## I79_003928, Sidoreflexin, Cricetulus griseus

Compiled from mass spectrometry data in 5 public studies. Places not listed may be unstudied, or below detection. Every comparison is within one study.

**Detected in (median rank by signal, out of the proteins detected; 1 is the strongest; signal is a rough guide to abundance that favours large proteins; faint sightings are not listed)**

  CHO-K1GS cells	rank 350 of 4700 (1 study)
  CHO-K1 cells	rank 550 of 3700 (4 studies, 330 to 1400)

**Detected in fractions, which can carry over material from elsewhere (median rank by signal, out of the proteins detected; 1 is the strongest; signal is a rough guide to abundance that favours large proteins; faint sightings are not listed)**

  CHO cells, subcellular fractions pooled	rank 580 of 4600 (1 study)